**Saccharomyces cerevisiae DNA repair and recombination protein RDH54 (RDH54) [P38086]**

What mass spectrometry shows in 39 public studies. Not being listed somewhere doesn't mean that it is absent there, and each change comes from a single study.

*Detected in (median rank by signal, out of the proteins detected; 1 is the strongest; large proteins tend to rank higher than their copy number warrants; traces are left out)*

- cultured cells — rank 1800 of 3800 (30 studies, middle half 1500 to 2200)

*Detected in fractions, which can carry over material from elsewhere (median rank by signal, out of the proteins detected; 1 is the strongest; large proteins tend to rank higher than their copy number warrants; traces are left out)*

- cultured cells, crude membranes — rank 570 of 3500 (1 study)
- cultured cells, nucleus — rank 680 of 3400 (1 study)
- cultured cells, chromatin — rank 810 of 4300 (2 studies, 530 to 1100)
- cultured cells, carbonate-washed membranes — rank 720 of 2900 (1 study)

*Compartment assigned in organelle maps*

- nucleus — yeast cells

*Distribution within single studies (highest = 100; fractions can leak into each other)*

- fractions of cultured cells: crude membranes 100, carbonate-washed membranes 85, whole 52, ER membranes, Rtn1 immunoisolation 42
- fractions of cultured cells: 78,000 g pellet 100, 24,000 g pellet 59, 12,000 g pellet 48, 1,000 g pellet 48, down to cytosol 20

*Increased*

- nitrogen limitation (C/N 30) vs carbon limitation, in Saccharomyces cerevisiae chemostat cultures at dilution rate 0.2 per hour: 1.3-fold (n=2)
- 42 °C for 60 min vs 25 °C, wild type, in Saccharomyces cerevisiae cells: 3.6-fold (n=3)
- 2 h recovery vs YPE growth, wild type, in Saccharomyces cerevisiae cells: 2.5-fold (n=3)

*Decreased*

- desiccated and rehydrated soluble fraction vs total lysate, in clarified lysate of Saccharomyces cerevisiae BY4742 cells from log-phase culture: 1.5-fold (n=3)
- prior heat shock vs no heat shock, 1 h glucose starvation, in haploid Saccharomyces cerevisiae cells grown in SCD medium: 1.7-fold (n=4)

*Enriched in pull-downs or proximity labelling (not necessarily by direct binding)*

- telomeric DNA bait vs control DNA bait pull-down, in pull-downs with DNA baits from soluble protein extracts of telomerase-negative (tlc1) Saccharomyces cerevisiae cells at senescence: 8.4-fold (n=4)
- GFP-Mrp17 pull-down vs GFP alone, in anti-GFP pull-downs from Saccharomyces cerevisiae cells expressing GFP, induced with galactose for 5 h: quantified only in GFP-Mrp17 (n=4)

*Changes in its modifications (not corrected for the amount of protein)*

- S224 phosphorylation (P38086): nitrogen starvation vs exponential growth, wild type, in Saccharomyces cerevisiae wild-type cells grown in synthetic dextrose complete medium: 2.5-fold lower (n=6)
- S53 phosphorylation (P38086): nitrogen starvation vs exponential growth, wild type, in Saccharomyces cerevisiae wild-type cells grown in synthetic dextrose complete medium: 3.2-fold lower (n=6)
- S85 phosphorylation (P38086): nitrogen starvation vs exponential growth, wild type, in Saccharomyces cerevisiae wild-type cells grown in synthetic dextrose complete medium: 2.4-fold lower (n=6)